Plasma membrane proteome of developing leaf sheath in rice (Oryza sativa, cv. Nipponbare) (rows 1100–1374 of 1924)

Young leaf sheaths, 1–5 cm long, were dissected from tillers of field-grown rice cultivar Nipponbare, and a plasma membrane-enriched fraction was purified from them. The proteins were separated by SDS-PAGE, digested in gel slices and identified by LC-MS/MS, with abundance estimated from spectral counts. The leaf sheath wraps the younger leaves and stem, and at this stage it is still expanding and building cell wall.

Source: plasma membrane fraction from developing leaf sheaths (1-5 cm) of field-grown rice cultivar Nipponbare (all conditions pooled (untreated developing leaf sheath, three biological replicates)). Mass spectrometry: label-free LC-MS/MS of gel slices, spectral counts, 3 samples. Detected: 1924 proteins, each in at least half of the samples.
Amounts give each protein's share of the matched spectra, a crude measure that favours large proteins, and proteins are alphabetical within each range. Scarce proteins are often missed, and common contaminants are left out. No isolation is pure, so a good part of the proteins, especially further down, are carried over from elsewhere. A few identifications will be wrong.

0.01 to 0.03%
60S acidic ribosomal protein P3 (A0A0E0FJ28)
Uncharacterized protein (A0A0E0FJ72)
Single-stranded DNA binding protein Ssb-like OB fold domain-containing protein (A0A0E0FJ97)
Stress-response A/B barrel domain-containing protein (A0A0E0FLZ2)
LEA_2 domain-containing protein (A0A0E0FNE8)
Glycylpeptide N-tetradecanoyltransferase (A0A0E0FRY6)
4-hydroxy-4-methyl-2-oxoglutarate aldolase (A0A0E0FSG7)
MDR-like ABC transporter (A0A0E0FSI0)
Non-specific lipid-transfer protein (A0A0E0FV42)
MSP domain-containing protein (A0A0E0FV94)
60S ribosomal protein L13a (A0A0E0FXS9)
Heparan-alpha-glucosaminide N-acetyltransferase catalytic domain-containing protein (A0A0E0FYD9)
Uncharacterized protein (A0A0E0G0U3)
Bidirectional sugar transporter SWEET (A0A0E0G595)
60S ribosomal protein L35 (A0A0E0G6Y7)
Thioredoxin domain-containing protein (A0A0E0G7U2)
TH1 domain-containing protein (A0A0E0GB20)
Fatty acid desaturase domain-containing protein (A0A0E0GC65)
CYTOSOL_AP domain-containing protein (A0A0E0GE00)
LysM domain-containing protein (A0A0E0GGD2)
Cp protein (A0A0E0GIU3)
Ribosomal_S10 domain-containing protein (A0A0E0GJR0)
Serine/threonine-protein phosphatase (A0A0E0GKE5)
Non-specific serine/threonine protein kinase (A0A0E0GQA1)
J domain-containing protein (A0A0E0GR19)
MPN domain-containing protein (A0A0E0GYB4)
Thioredoxin domain-containing protein (A0A0E0H107)
Glucose-6-phosphate 1-dehydrogenase (A0A0E0H2B4)
RRM domain-containing protein (A0A0E0H447)
V-type proton ATPase subunit G (A0A0E0H5I6)
Uncharacterized protein (A0A0E0H5X6)
Fibrillarin (A0A0E0HA87)
NPH3 domain-containing protein (A0A0E0HAA4)
EMC1_C domain-containing protein (A0A0E0HB99)
Uncharacterized protein (A0A0E0HCY0)
CASP-like protein (A0A0E0HD23)
Aldehyde dehydrogenase (A0A0E0HDU5)
Uncharacterized protein (A0A0E0HF91)
Flavodoxin-like domain-containing protein (A0A0E0HGH2)
Uncharacterized protein (A0A0E0HHI0)
MHD domain-containing protein (A0A0E0HHL5)
Bacterial Ig-like domain-containing protein (A0A0E0HJA9)
Uncharacterized protein (A0A0E0HKB4)
FAD_binding_3 domain-containing protein (A0A0E0HLA5)
Longin domain-containing protein (A0A0E0HM73)
CAAD domain-containing protein (A0A0E0HNQ9)
Proteasome activator subunit 4 (A0A0E0HPE0)
AAA domain-containing protein (A0A0E0HPY7)
HMA domain-containing protein (A0A0E0HUX9)
DUF1618 domain-containing protein (A0A0E0HVN0)
non-specific serine/threonine protein kinase (A0A0E0HWA7)
60S ribosomal protein L38 (A0A0E0I219)
MI domain-containing protein (A0A0E0I289)
DAGKc domain-containing protein (A0A0E0I2D4)
Remorin_C domain-containing protein (A0A0E0I2I7)
AAI domain-containing protein (A0A0E0I4B5)
MSP domain-containing protein (A0A0E0I7C4)
O-methyltransferase domain-containing protein (A0A0E0I7E4)
SBP-type domain-containing protein (A0A0E0IEE9)
Chorismate_bind domain-containing protein (A0A0E0IIA4)
AUGMIN subunit 5 (A0A0E0IIS8)
FAS1 domain-containing protein (A0A0E0ILF1)
Trafficking protein particle complex subunit (A0A0E0IPP4)
Rho-GAP domain-containing protein (A0A0E0IQT5)
SKP1-like protein (A0A0E0J1P5)
ubiquitinyl hydrolase 1 (A0A0E0J3G8)
WH1 domain-containing protein (A0A0E0J6Y6)
AA_TRNA_LIGASE_II domain-containing protein (A0A0E0J9V4)
Protein transport protein Sec61 subunit beta (A0A0E0JBQ8)
GSDH domain-containing protein (A0A0E0JCV4)
Actin-depolymerizing factor 2 (ADF2)
Sphingosine 1-phosphate lyase (B1NY92)
Translocon-associated protein subunit beta (B7ENG6)
Coatomer subunit zeta-2 (COPZ2)
NADPH--cytochrome P450 reductase 1 (CPR1)
Glyceraldehyde-3-phosphate dehydrogenase 3, cytosolic (GAPC3)
H0306F12.6 protein (H0306F12.6)
H0702G05.9 protein (H0702G05.9)
HMG1 protein (HMG1)
Heat shock protein 81-1 (HSP81-1)
Kinesin-like protein KIN-5A (KIN5A)
CBS domain-containing protein, putative, expressed (LOC_Os03g03430)
Leucine-rich repeat transmembrane protein kinase, putative, expressed (LOC_Os03g03570)
60S ribosomal protein L21, putative, expressed (LOC_Os03g04750)
Viral A-type inclusion protein repeat containing protein, expressed (LOC_Os03g06510)
Expressed protein (LOC_Os03g25440)
Os03g0666500 protein (LOC_Os03g46390)
Tubulin alpha chain (LOC_Os03g51600)
Os03g0811700 protein (LOC_Os03g59710)
Major Facilitator Superfamily protein, expressed (LOC_Os10g37520)
Chlorophyll a-b binding protein, chloroplastic (LOC_Os11g13890)
Amidase family protein, expressed (LOC_Os12g07150)
2-dehydro-3-deoxyphosphooctonate aldolase, putative, expressed (LOC_Os12g10784)
Expressed protein (LOC_Os12g32580)
Pollen-specific protein SF3, putative, expressed (LOC_Os12g32620)
Prefoldin subunit 3 (LOC_Os12g37590)
Os12g0605400 protein (LOC_Os12g41220)
Non-specific lipid-transfer protein 3 (LTP110-A)
MDR-like ABC transporter (mdr3)
Membrane-anchored ubiquitin-fold protein 2 (MUB2)
Nucleosome assembly protein 1;1 (NAP1;1)
Lipase-like (OJ1113_G05.18-1)
Os08g0525000 protein (OJ1191_A10.113)
Os07g0259700 protein (OJ1354_H07.125)
OJ991214_12.17 protein (OJ991214_12.17)
ATP synthase protein MI25 (orf25)
Probable 3-beta-hydroxysteroid-Delta(8),Delta(7)-isomerase (Os01g0103600)
Os01g0173100 protein (Os01g0173100)
PRA1 family protein (Os01g0196500)
Os01g0210600 protein (Os01g0210600)
Os01g0235400 protein (Os01g0235400)
Serine/threonine-protein phosphatase (Os01g0691700)
DNA-binding protein (Os01g0754100)
Os01g0835500 protein (Os01g0835500)
S-acyltransferase (Os01g0868200)
Os01g0869500 protein (Os01g0869500)
Os01g0917700 protein (Os01g0917700)
Os01g0936100 protein (Os01g0936100)
Os01g0958700 protein (Os01g0958700)
Os02g0173500 protein (Os02g0173500)
Os02g0234800 protein (Os02g0234800)
Os02g0515600 protein (Os02g0515600)
Small nuclear ribonucleoprotein Sm D1 (Os02g0586500)
Os02g0608500 protein (Os02g0608500)
Ribose-phosphate pyrophosphokinase 4 (Os02g0714600)
33 kDa secretory protein-like (Os02g0734800)
Os02g0736500 protein (Os02g0736500)
Os02g0767700 protein (Os02g0767700)
Lipoxygenase (Os03g0700700)
Os04g0137500 protein (Os04g0137500)
OSJNBa0027O01.6 protein (Os04g0181100)
Chlorophyll a-b binding protein, chloroplastic (Os04g0457000)
Os04g0545600 protein (Os04g0545600)
OSJNBa0064G10.22 protein (Os04g0678200)
Os05g0163300 protein (Os05g0163300)
Os05g0313900 protein (Os05g0313900)
Os05g0346100 protein (Os05g0346100)
Os05g0508300 protein (Os05g0508300)
Os06g0136000 protein (Os06g0136000)
Reticulon-like protein (Os06g0503400)
CASP-like protein 2C1 (Os06g0656300)
Os06g0660400 protein (Os06g0660400)
26S proteasome non-ATPase regulatory subunit 2 homolog (Os06g0699900)
Os07g0436100 protein (Os07g0436100)
Probable protein phosphatase 2C 62 (Os07g0507000)
Membrane lipoprotein lipid attachment site-containing protein-like (Os07g0559400)
Os07g0671800 protein (Os07g0671800)
Calmodulin-binding protein family-like (Os08g0115200)
Chlorophyll a-b binding protein, chloroplastic (Os08g0435900)
Os08g0511400 protein (Os08g0511400)
Os09g0131200 protein (Os09g0131200)
C2 domain-containing protein-like (Os09g0251800)
Os09g0279400 protein (Os09g0279400)
Os09g0281300 protein (Os09g0281300)
Os09g0297100 protein (Os09g0297100)
Os09g0308900 protein (Os09g0308900)
Os09g0494200 protein (Os09g0494200)
Reticulon-like protein (Os09g0516500)
Os09g0538700 protein (Os09g0538700)
Os09g0557700 protein (Os09g0557700)
Os11g0546000 protein (Os11g0546000)
2-methyl-6-phytyl-1,4-hydroquinone methyltransferase 2, chloroplastic (Os12g0615400)
5-methyltetrahydropteroyltriglutamate--homocysteine methyltransferase 1 (Os12g0623900)
Os12g0640600 protein (Os12g0640600)
FAS1 domain-containing protein (OsI_00494)
Protein kinase domain-containing protein (OsI_00573)
Uncharacterized protein (OsI_00724)
PUA domain-containing protein (OsI_01604)
Uncharacterized protein (OsI_02861)
C2H2-type domain-containing protein (OsI_04015)
Cyclin N-terminal domain-containing protein (OsI_04127)
Uncharacterized protein (OsI_04178)
Nucleobase-ascorbate transporter 12 (OsI_04495)
Cytochrome b5 (OsI_05385)
Transmembrane protein 230 (OsI_06069)
Importin N-terminal domain-containing protein (OsI_07188)
Uncharacterized protein (OsI_07685)
Uncharacterized protein (OsI_07926)
Protein kinase domain-containing protein (OsI_08328)
Thioredoxin reductase (OsI_08672)
BSD domain-containing protein (OsI_08772)
Uncharacterized protein (OsI_09566)
Cell number regulator 6 (OsI_09618)
Uncharacterized protein (OsI_10009)
EB_dh domain-containing protein (OsI_11259)
Protein kinase domain-containing protein (OsI_11455)
Uncharacterized protein (OsI_11464)
ER membrane protein complex subunit 4 (OsI_11654)
Membrane-anchored ubiquitin-fold protein (OsI_12133)
Serine/threonine-protein phosphatase (OsI_12812)
Alba domain-containing protein (OsI_13422)
Uncharacterized protein (OsI_16438)
Uncharacterized protein (OsI_17350)
Uncharacterized protein (OsI_17604)
Peptidyl-prolyl cis-trans isomerase (OsI_18093)
Clat_adaptor_s domain-containing protein (OsI_20235)
Peptidase C14 caspase domain-containing protein (OsI_20477)
Receptor-like serine/threonine-protein kinase (OsI_20511)
Reticulon-like protein (OsI_20691)
LysM domain-containing protein (OsI_22104)
Abhydrolase_3 domain-containing protein (OsI_22686)
Uncharacterized protein (OsI_23447)
Charged multivesicular body protein 1b (OsI_23871)
DUF7032 domain-containing protein (OsI_24218)
SOR_SNZ domain-containing protein (OsI_24560)
Polygalacturonase (OsI_25505)
WD_REPEATS_REGION domain-containing protein (OsI_25509)
Lipase-like protein (OsI_26696)
60S ribosomal protein L22-2 (OsI_27305)
Golgi SNAP receptor complex member 1 (OsI_29371)
tricin synthase (OsI_29750)
NPH3 domain-containing protein (OsI_30621)
Alanine--tRNA ligase (OsI_32912)
ATP synthase subunit gamma, mitochondrial (OsI_33051)
AvrRpt-cleavage domain-containing protein (OsI_33510)
Uncharacterized protein (OsI_35466)
ADP-ribosylation factor-like protein 5 (OsI_36735)
Uncharacterized protein (OsI_38721)
Pribosyltran domain-containing protein (OsI_38931)
Uncharacterized protein (OsI_39098)
Putative oligopeptide transporter protein (OSJNBa0032E21.14)
Putative NPH3 domain containing protein (OSJNBa0057G07.13)
OSJNBa0060D06.5 protein (OSJNBa0060D06.5)
Os03g0392300 protein (OSJNBa0065F09.11)
Expressed protein (OSJNBb0021G19.12)
Os03g0745200 protein (OSJNBb0036F07.20)
Putative ARP2/3 complex 20 kDa subunit, 3'-partial (OSJNBb0043P23.1)
Serine/threonine protein phosphatase 2A regulatory subunit (OSJNBb0070O09.3)
ATP synthase subunit beta (OSJNBb0075K12.38)
Putative proteophosphoglycan (OsJ_00320)
PPM-type phosphatase domain-containing protein (OsJ_01986)
Protein kinase domain-containing protein (OsJ_05994)
Uncharacterized protein (OsJ_07383)
Rab-GAP TBC domain-containing protein (OsJ_08819)
Uncharacterized protein (OsJ_09153)
valine--tRNA ligase (OsJ_12199)
Allene oxide synthase 1, chloroplastic (OsJ_12717)
Expressed protein (OsJ_12869)
DNA_pol3_gamma3 domain-containing protein (OsJ_12890)
Protein transport protein Sec24-like (OsJ_13628)
Major facilitator superfamily (MFS) profile domain-containing protein (OsJ_15524)
Uncharacterized protein (OsJ_17291)
NAD(P)-bd_dom domain-containing protein (OsJ_18245)
Tubulin beta chain (OsJ_18543)
Putative heat-shock protein (OsJ_22372)
Uncharacterized protein (OsJ_23104)
TRASH domain-containing protein (OsJ_23584)
eRF1_1 domain-containing protein (OsJ_24930)
Phospholipid-transporting ATPase (OsJ_27132)
Protein kinase domain-containing protein (OsJ_29062)
Abhydrolase_3 domain-containing protein (OsJ_29652)
26S protease regulatory subunit 4, putative, expressed (OsRPT2b)
Hydrolase-like protein (P0028E10.22)
Os07g0262200 protein (P0046D03.138)
Os07g0479200 protein (P0434A03.107)
Os01g0104000 protein (P0436E04.12-1)
Putative UDP-glucose:glycoprotein glucosyltransferase (P0461B08.3)
Putative Lil3 protein (P0482F12.6)
Putative DnaJ-like protein MsJ1 (P0519E06.27)
Os07g0239400 protein (P0565A07.136)
Hydroxyproline-rich glycoprotein-like (P0644G05.32-1)
Xyloglucan endotransglucosylase/hydrolase (P0681F05.108-1)
Cytochrome b6 (petB)
ATP-dependent 6-phosphofructokinase (PFK)
DEAD-box ATP-dependent RNA helicase 52B (PL10B)
Phosphoenolpyruvate/phosphate translocator 1, chloroplastic (PPT1)
Phosphoenolpyruvate/phosphate translocator 2, chloroplastic (PPT2)
Pre-mRNA-processing factor 19 (PRP19)
Peroxidase (q3037.15)
Putative farnesyl pyrophosphate synthase (Q9XEN0)
Ribulose bisphosphate carboxylase large chain (rbcL)
Ras-related protein RGP1 (RGP1)
Probable mitochondrial import receptor subunit TOM20 (TOM20)
Thioredoxin H1 (TRXH)
Syntaxin related protein (Vam3)